ESRRB chromatin immunoprecipitation versus control antibody in asynchronous mouse embryonic stem cells

ESRRB is an orphan nuclear receptor that helps keep mouse embryonic stem cells pluripotent and stays bound to chromosomes during mitosis, which marks genes for rapid reactivation afterwards. Unsynchronized mouse embryonic stem cells grown in serum with LIF were crosslinked with disuccinimidyl glutarate and then formaldehyde, and their chromatin was sonicated. It was then immunoprecipitated with an anti-ESRRB antibody or a control antibody. Proteins co-purifying with ESRRB were compared with those pulled down by the control.

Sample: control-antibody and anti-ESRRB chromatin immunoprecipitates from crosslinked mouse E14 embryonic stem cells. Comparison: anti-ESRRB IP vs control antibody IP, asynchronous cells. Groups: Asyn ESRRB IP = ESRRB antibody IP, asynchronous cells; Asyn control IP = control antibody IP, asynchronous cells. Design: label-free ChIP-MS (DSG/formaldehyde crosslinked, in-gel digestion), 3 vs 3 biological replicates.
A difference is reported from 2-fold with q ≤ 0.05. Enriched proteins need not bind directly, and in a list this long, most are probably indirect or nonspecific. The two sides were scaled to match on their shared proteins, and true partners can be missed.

Of 483 proteins tested, 143 were enriched.

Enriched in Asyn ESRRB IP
symbol	accession	factor	same direction in
Tardbp	Q921F2	940×	3/3
Esrrb	Q61539	540×	3/3
Elavl1	P70372	98×	3/3
Smarcc1	P97496	92×	3/3
Ogt	Q8CGY8	73×	3/3
Nono	Q99K48	53×	3/3
Rbpj	P31266	50×	3/3
Nr0b1	Q61066	44×	3/3
Dnajc7	Q9QYI3	43×	3/3
Kpna2	P52293	39×	3/3
Arid1a	A2BH40	34×	3/3
Matr3	Q8K310	31×	3/3
Ctbp2	P56546	28×	3/3
Ddx17	Q501J6	26×	3/3
Hnrnpl	Q8R081	24×	3/3
Hnrnpa0	Q9CX86	23×	3/3
Khsrp	Q3U0V1	22×	3/3
Hdac1	O09106	22×	3/3
Usp7	Q6A4J8	21×	3/3
Msh6	P54276	21×	3/3
Ppm1b	P36993	21×	3/3
Chd4	Q6PDQ2	20×	3/3
Hnrnpa3	Q8BG05	16×	3/3
Hnrnpm	Q9D0E1	15×	3/3
Tnpo1	Q8BFY9	15×	3/3
Mta2	Q9R190	15×	3/3
Ddx5	Q61656	13×	3/3
Hells	Q60848	13×	3/3
Cse1l	Q9ERK4	12×	3/3
Smarcd1	Q61466	11×	3/3
Sf3b3	Q921M3	11×	3/3
Hnrnph1	O35737	11×	3/3
Hnrnpf	Q9Z2X1	10×	3/3
Msh2	P43247	9.6×	3/3
Top2a	Q01320	9.2×	3/3
Sfpq	Q8VIJ6	9.2×	3/3
Ptbp1	P17225	9.1×	3/3
Gart	Q64737	8.5×	3/3
Smarca5	Q91ZW3	8.4×	3/3
Sarnp	Q9D1J3	8.4×	3/3
Hnrnpa2b1	O88569	7.8×	3/3
Fkbp4	P30416	7.7×	3/3
Fubp1	Q91WJ8	7.6×	3/3
Glrx3	Q9CQM9	7.3×	3/3
Igf2bp1	O88477	7.1×	3/3
Hnrnpd	Q60668	7×	3/3
Hnrnpa1	P49312	6.5×	3/3
Pcbp2	Q61990	6.5×	3/3
Ruvbl2	Q9WTM5	6.3×	3/3
Ywhah	P68510	6.2×	3/3
Eif4h	Q9WUK2	5.9×	3/3
Prmt1	Q9JIF0	5.8×	3/3
Dnmt3l	Q9CWR8	5.7×	3/3
Psmc4	P54775	5.6×	3/3
P01631	P01631	5.4×	3/3
Hnrnpk	P61979	5.4×	3/3
Ruvbl1	P60122	5.3×	3/3
Eftud2	O08810	5.2×	3/3
Parp1	P11103	5.1×	3/3
Psme3	P61290	4.9×	3/3
Hnrnpc	Q9Z204	4.9×	3/3
L1td1	Q587J6	4.8×	3/3
Mcm6	P97311	4.7×	3/3
Mthfd1	Q922D8	4.7×	3/3
Trip12	G5E870	4.7×	3/3
Rbbp4	Q60972	4.6×	3/3
Dhx15	O35286	4.2×	3/3
Hnrnpu	Q8VEK3	4.1×	3/3
Ddb1	Q3U1J4	4×	3/3
Mcm5	P49718	3.9×	3/3
Trim28	Q62318	3.6×	3/3
Kpnb1	P70168	3.5×	3/3
Mcm3	P25206	2.9×	3/3

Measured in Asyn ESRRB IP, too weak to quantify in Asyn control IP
symbol	accession	replicates detected
Snw1	Q9CSN1	3/3
Ncoa3	O09000	3/3
Ppil1	Q9D0W5	3/3
Sall4	Q8BX22	3/3
Trim24	Q64127	3/3
Sox2/Sox21/Sox3/…	P48432	3/3
Rbm14	Q8C2Q3	3/3
Dnaja1	P63037	3/3
Ep400	Q8CHI8	3/3
Klf5	Q9Z0Z7	3/3
Smarce1	O54941	3/3
Ep300	B2RWS6	3/3
Nanog	Q80Z64	3/3
Nup153	E9Q3G8	3/3
Dlg2	Q91XM9	3/3
Tcf20	Q9EPQ8	3/3
P01757	P01757	3/3
Zic3	Q62521	3/3
Nsd1	O88491	3/3
Kifc1	Q9QWT9	3/3
Nr5a2	P45448	3/3
Rbm45	Q8BHN5	3/3
Rbbp7	Q60973	3/3
Kdm5b	Q80Y84	3/3
Tle3	Q08122	3/3
Timm13	P62075	3/3
Gatad2b	Q8VHR5	3/3
Znf281	Q99LI5	3/3
Rxrb	P28704	3/3
Esrra	O08580	3/3
Cbs	Q91WT9	3/3
Jmjd1c	Q69ZK6	3/3
Pspc1	Q8R326	3/3
Ahdc1	Q6PAL7	3/3
Tet1	Q3URK3	3/3
Mta3	Q924K8	3/3
Sin3a	Q60520	3/3
Kdm1a	Q6ZQ88	3/3
Stat3	P42227	3/3
Fn1	P11276	3/3
Ubtf	P25976	3/3
Gatad2a	Q8CHY6	3/3
Tead1	P30051	3/3
Raver1	Q9CW46	3/3
Rbpms2	Q8VC52	3/3
Gnl3l	Q6PGG6	3/3
Eny2	Q9JIX0	3/3
Hat1	Q8BY71	3/3
Etf1	Q8BWY3	3/3
Arid5b	Q8BM75	3/3
Smc3	Q9CW03	3/3
Psmb4	P99026	3/3
Gpx3	P46412	3/3
Morc3	F7BJB9	3/3
Mideas	E9Q2I4	3/3
P03977	P03977	3/3
Myef2	Q8C854	3/3
Bub3	Q9WVA3	3/3
Dpf2	Q61103	3/3
Dazap1	Q9JII5	3/3
Atf1/Crem	P81269	3/3
Celf1	P28659	3/3
Nacc1	Q7TSZ8	3/3
Kdm3a	Q6PCM1	3/3
Ncor1	Q5RIM6	3/3
Bcas2	Q9D287	3/3
Cd5l	Q9QWK4	3/3
Tfcp2l1/Tfcp2/Ubp1	Q3UNW5	3/3
Akap8	Q9DBR0	3/3
Tmpo	Q61033	3/3

Besides ESRRB itself, the enriched proteins include the nuclear receptor NR0B1 (DAX1) and the pluripotency factor SALL4. They also include SWI/SNF subunits (SMARCC1, ARID1A), NuRD components (CHD4, HDAC1) and the coactivator NCOA3, all known ESRRB partners in stem cells. Because chromatin was crosslinked before the pull-down, many hits, such as the numerous hnRNPs, may be chromatin neighbours rather than direct binders. The three replicates of each pull-down were taken from a single pooled stock of crosslinked cells, so they are repeat immunoprecipitations rather than independent cultures.